# Vdac3 – Non-selective voltage-gated ion channel VDAC3 in Rattus norvegicus

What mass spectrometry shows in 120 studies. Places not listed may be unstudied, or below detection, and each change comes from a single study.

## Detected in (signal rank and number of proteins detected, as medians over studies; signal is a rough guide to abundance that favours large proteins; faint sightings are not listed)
• spermatids [no. 54 of 4200 (1 study)]
• spermatocytes [no. 65 of 4300 (1 study)]
• Sertoli cells [no. 76 of 4400 (1 study)]
• cerebellum molecular layer [no. 92 of 5100 (1 study)]
• atrial cardiomyocytes [no. 100 of 4400 (1 study)]
• cerebellar white matter [no. 120 of 4900 (1 study)]
• cerebral cortex [no. 120 of 3900 (1 study)]
• spinal cord [no. 140 of 5500 (4 studies, 76 to 230)]
• lateral septum [no. 120 of 3800 (1 study)]
• medial amygdala [no. 130 of 4500 (1 study)]
• testis [no. 130 of 3000 (4 studies, 60 to 250)]
• PC12 cells [no. 140 of 3600 (1 study)]
• left ventricle [no. 190 of 5400 (1 study)]
• heart ventricle [no. 120 of 2100 (1 study)]
• skeletal muscle [no. 150 of 2600 (2 studies, 130 to 170)]
• right atrium [no. 220 of 5700 (1 study)]
• left atrium [no. 220 of 5600 (1 study)]
• heart left ventricle [no. 170 of 2800 (5 studies, 96 to 270)]
• submandibular gland [no. 220 of 4700 (1 study)]
• cochlea [no. 140 of 2000 (1 study)]
• biotube graft [no. 130 of 1600 (1 study)]
• right ventricle [no. 180 of 3200 (2 studies, 160 to 200)]
• trigeminal ganglion [no. 230 of 4800 (1 study)]
• INS-1 832/13 cells [no. 190 of 3200 (1 study)]
• hippocampus [no. 230 of 4000 (11 studies, middle half 120 to 290)]
• primary hepatocytes [no. 180 of 2200 (1 study)]
• R28 cells [no. 260 of 4200 (1 study)]
• muscle [no. 160 of 1400 (1 study)]
• cardiomyocytes [no. 250 of 3500 (4 studies, 200 to 720)]
• heart [no. 220 of 2100 (13 studies, middle half 120 to 260)]
• nucleus accumbens [no. 370 of 5900 (2 studies, 250 to 490)]
• prostate [no. 310 of 3900 (1 study)]
• brain [no. 270 of 2800 (7 studies, 180 to 5500)]
• kidney tubules [no. 400 of 5900 (1 study)]
• INS-1E cells [no. 440 of 6300 (2 studies, 120 to 760)]
• neurointermediate lobe of pituitary [no. 490 of 7400 (2 studies, 320 to 660)]
• frontal cortex [no. 460 of 5800 (2 studies, 66 to 850)]
• glomerulus [no. 490 of 6200 (1 study)]
• cultured neuronal cells [no. 490 of 6300 (1 study)]
• gastrocnemius muscle [no. 130 of 400 (1 study)]
• neocortex [no. 380 of 3300 (1 study)]
• cortical neurons [no. 400 of 3300 (2 studies, 310 to 480)]
• primitive heart tube [no. 620 of 7100 (1 study)]
• bone marrow mesenchymal stromal cells [no. 630 of 7300 (1 study)]
• ependymal cells [no. 260 of 1100 (1 study)]
• thymus [no. 510 of 3800 (1 study)]
• spinal dorsal horn [no. 340 of 1700 (1 study)]
• NR8383 cells [no. 510 of 3700 (2 studies, 370 to 640)]
• kidney [no. 530 of 4000 (6 studies, 240 to 660)]
• ovary [no. 420 of 2400 (1 study)]
• plantaris muscle [no. 300 of 1100 (1 study)]
• lung [no. 640 of 5100 (3 studies, 310 to 660)]
• colon [no. 390 of 1800 (1 study)]
• tendon [no. 130 of 220 (1 study)]
• RCS cells [no. 560 of 3400 (1 study)]
• heart primordium [no. 830 of 7200 (1 study)]
• astrocytes [no. 460 of 2200 (2 studies, 360 to 570)]
• liver [no. 570 of 3000 (14 studies, middle half 470 to 640)]
• cardiomyocyte-neuron co-culture [no. 530 of 2500 (1 study)]
• medial prefrontal cortex [no. 740 of 4500 (1 study)]
• INS-1 cells [no. 840 of 5000 (1 study)]
• oligodendrocyte precursor cells [no. 730 of 3400 (1 study)]
• cardiac fibroblasts [no. 690 of 2800 (1 study)]
• blood [no. 480 of 1400 (1 study)]
• tibialis anterior muscle [no. 340 of 640 (1 study)]
• spleen [no. 750 of 2600 (1 study)]
• liver microtissues [no. 470 of 880 (1 study)]
• NR8383 macrophages [no. 910 of 1300 (1 study)]

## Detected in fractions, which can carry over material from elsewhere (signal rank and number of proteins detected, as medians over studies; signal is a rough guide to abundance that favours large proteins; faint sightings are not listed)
• INS-1E cells, nucleus [no. 9 of 9300 (1 study)]
• frontal cortex, synaptosomes [no. 30 of 6700 (1 study)]
• spermatids, manchette [no. 19 of 1700 (1 study)]
• right ventricle, mitochondria [no. 78 of 2500 (1 study)]
• INS-1E cells, membranes [no. 180 of 9300 (1 study)]
• hippocampus, synaptosomes [no. 89 of 2100 (1 study)]
• striatum, membranes [no. 100 of 2400 (1 study)]
• L6 myoblasts, membranes [no. 180 of 6200 (1 study)]
• hippocampus, synaptoneurosomes [no. 140 of 3800 (1 study)]
• prefrontal cortex, synaptosomes [no. 180 of 1800 (1 study)]
• heart, mitochondria [no. 140 of 790 (1 study)]
• cultured neurons, membranes [no. 250 of 2300 (1 study)]
• liver, microsomes [no. 590 of 5400 (1 study)]
• brain, synaptic vesicles [no. 840 of 3200 (1 study)]

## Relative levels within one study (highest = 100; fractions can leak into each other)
• skeletal muscle 100, heart 82, brain 76, testis 64, down to spleen 10
• testis 100, skeletal muscle 88, kidney 49, lung 25
• testis 100, brain 91, kidney 42, liver 30
• angiotumoroids 100, microvascular fragment spheroids 79, tumor cell spheroids 19
• fractions of INS-1E cells: nucleus 100, whole 7, membranes 6, cytoplasm 1

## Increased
• angiotumoroid (tumor cells plus microvascular fragments) vs tumor cell spheroid, in angiotumoroids of primary rat breast tumor cells co-cultured with adipose-derived microvascular fragments in low-attachment culture vs spheroids of primary rat breast tumor cells grown in low-attachment culture: 4.6x (n=4)
• 3 days of differentiation vs undifferentiated myoblasts, in membrane-enriched fraction of rat L6 myoblast cell line differentiated into myotubes: 1.4x (n=3)
• 7-day myotubes vs undifferentiated myoblasts, in membrane-enriched fraction of rat L6 myoblast cell line differentiated into myotubes: 1.6x (n=3)
• cryoapplication spinal cord injury site vs intact (15 h), in spinal cord of adult Sprague-Dawley rats: 1.9x (n=2)

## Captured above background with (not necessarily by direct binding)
• UV crosslinking vs no UV, after pacSph labelling, in streptavidin pull-downs of pacSph-labelled sphingolipid-protein complexes from Sgpl1-knockout rat Ins1E cells: 4.6x (n=4, technical repeats)
• catalytically inactive Tent5a M1 pull-down vs uninduced control pull-down, in anti-HA pull-downs from rat INS-1E cells: 4.3x (n=4)

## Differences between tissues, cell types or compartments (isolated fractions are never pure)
• synaptic vesicle fraction vs synaptosome fraction, in Rattus norvegicus brain: 24x lower (n=3)
• brain vs liver, in Rattus norvegicus: 3x higher (n=3)
• cytoplasm vs total lysate, in Rattus norvegicus INS-1E cells: 100x lower (n=3)
• nucleus vs total lysate, in Rattus norvegicus INS-1E cells: 13x higher (n=3)
• kidney vs lung, in Rattus norvegicus: 2.2x higher (n=8, technical repeats)
• tubules vs glomeruli, after ex vivo perifusion, in Rattus norvegicus: 1.6x higher (n=3)
• left atrium vs left ventricle, in heart tissue of rats: 1.7x lower (n=3)
• liver vs brain, in Rattus norvegicus: 4x lower (n=8, technical repeats)
• lung vs kidney, in Rattus norvegicus: 2.1x lower (n=4)
• skeletal muscle vs liver, both fresh frozen, in Rattus norvegicus: 6.5x higher (n=4)
• leg muscle vs kidney, in Rattus norvegicus: 2x higher (n=4)
• testis vs liver, both fresh frozen, in Rattus norvegicus: 4.7x higher (n=4)
• testis vs kidney, in Rattus norvegicus: 2.1x higher (n=4)
• testis vs liver, in Rattus norvegicus: 2.6x higher (n=3)